ADAMTS15 A disintegrin and metalloproteinase with thrombospondin motifs 15 in Homo sapiens

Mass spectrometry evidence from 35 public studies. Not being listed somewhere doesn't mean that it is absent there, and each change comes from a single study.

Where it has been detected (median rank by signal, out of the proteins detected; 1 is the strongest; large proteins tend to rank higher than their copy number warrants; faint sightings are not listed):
- JJN-3 cells  #3000 of 8400 (1 study)
- iPSC-derived astrocytes (Homo sapiens with JC polyomavirus)  #2900 of 7600 (1 study)
- COR-L24 cells  #3400 of 8500 (1 study)
- iPSC-derived cardioids  #2600 of 4600 (1 study)
- cardiac organoids  #2800 of 5100 (2 studies, 2400 to 3300)
- iPSC-derived astrocytes  #3300 of 6800 (4 studies, 1800 to 4700)
- lentoid bodies  #4000 of 8700 (1 study)
- MDA-MB-231 cells  #3900 of 7900 (2 studies, 3500 to 4300)
- BT-549 cells  #4100 of 7500 (1 study)
- PANC-1 cells  #4700 of 8600 (1 study)
- NCI-H929 cells  #4900 of 8500 (1 study)
- cultured adipocytes  #4200 of 6000 (1 study)
- midbrain organoids  #4400 of 6300 (1 study)

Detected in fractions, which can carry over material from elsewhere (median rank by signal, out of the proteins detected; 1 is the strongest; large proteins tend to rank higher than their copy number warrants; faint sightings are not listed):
- T24 cells, extracellular matrix  #130 of 880 (1 study)
- RPE-1 cells, cell-derived extracellular matrix  #260 of 1200 (1 study)
- iPSC-derived astrocytes, culture medium  #750 of 3100 (1 study)

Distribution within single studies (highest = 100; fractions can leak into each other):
- CAL-51 cells 100, MDA-MB-157 cells 60, HCC1143 cells 57, HCC1419 cells 43, down to MCF7 cells 29
- COR-L24 cells 100
- fractions of MDA-MB-231 cells: small extracellular vesicles 100, large extracellular vesicles 22, blebbisomes 12, motile vesicles 10

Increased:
- migrasomes purified from human 786-O renal carcinoma cells | ITM2B knockdown vs control | 1.6× (n=3)
- differentiated polarized monolayers of human ARPE-19 cells | LPS (24 h) vs untreated | 2× (n=3)
- human HCC827 lung adenocarcinoma cells | gefitinib-resistant HCC827/GR vs parental HCC827 | quantified only in GR resistant (n=3)
- human MDA-MB-231 breast cancer cells | PLXNB2 siRNA knockdown vs control siRNA, both as clusters | 3.2× (n=3)
- human PC3 cells | compound T (48 h) vs DMSO | 5.3× (n=3)
- human ReNcell neural stem cells differentiated into neurons | day 3 vs day 0 of neuronal induction, 2D culture | 2× (n=2)
- human ReNcell neural stem cells differentiated into neurons | day 8 vs day 0 of neuronal induction, 2D culture | 2.2× (n=2)
- human ReNcell neural stem cells differentiated into neurons | day 18 vs day 0 of neuronal induction, 2D culture | 2.4× (n=2)
- human ReNcell neural stem cells differentiated into neurons | day 8 vs day 0 of neuronal induction, 3D culture | 1.5× (n=2)
- human ReNcell neural stem cells differentiated into neurons | day 18 vs day 0 of neuronal induction, 3D culture | 1.9× (n=2)
- in vitro differentiated human SGBS adipocytes | 10 µM TBBPA vs DMSO (4 days) | 1.8× (n=4)
- in vitro differentiated human SGBS adipocytes | 10 µM TCBPA vs DMSO (4 days) | 1.6× (n=4)
- in vitro differentiated human SGBS adipocytes | rosiglitazone vs DMSO (8 days) | 1.6× (n=3)
- in vitro differentiated human SGBS adipocytes | 10 µM TBBPA vs DMSO (8 days) | 2.5× (n=4)
- in vitro differentiated human SGBS adipocytes | 10 µM TCBPA vs DMSO (8 days) | 2.4× (n=4)
- PMA-differentiated human THP-1 macrophages | MVA infection (12 h) vs mock-infected (12 h) | 1.4× (n=2)
- PMA-differentiated human THP-1 macrophages | MVA infection with cytosine arabinoside (12 h) vs mock-infected (12 h) | 1.3× (n=2)

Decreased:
- NP-40-insoluble fraction of human IMR90 lung fibroblasts | replicative senescent vs proliferative, both ATP-supplemented | quantified only in Proliferative ATP (n=4)
- human MCF7 breast cancer cells | long-term estrogen-deprived (LTED) vs parental, both serum-starved and unstimulated | quantified only in parental 0 min (n=3)
- serum-free culture medium of human MDA-MB-231 breast cancer cells | palbociclib (7 days) vs DMSO | 1.7× (n=3)
- human MDA-MB-231 breast cancer cells | WEHI-092 (10 µM, 24 h) vs DMSO | 1.6× (n=5)
- human MDA-MB-231 breast cancer cells | WEHI-092 (24 h) vs DMSO | 1.6× (n=5)
- human PANC-1 pancreatic cancer cells | PRLX-93936 (500 nM, 6 h) vs DMSO | 3.6× (n=2)
- tissue-engineered human veins | reconditioning with whole blood vs decellularized | 1.6× (n=15)

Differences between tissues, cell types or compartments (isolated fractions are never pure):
- extracellular vesicles from human MDA-MB-231 breast cancer cells | MoVes vs small EVs | 9.4× lower (n=3)